NCU07832 (Pre-mRNA processing splicing factor 8), Neurospora crassa [Q7SBD3]

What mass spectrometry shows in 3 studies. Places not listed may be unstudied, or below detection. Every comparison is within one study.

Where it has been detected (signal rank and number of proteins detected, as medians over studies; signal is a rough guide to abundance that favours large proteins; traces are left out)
- mycelium — #460 of 3600 (1 study)
- cultured cells — #980 of 3200 (2 studies, 840 to 1100)
- conidia — #1000 of 3600 (1 study)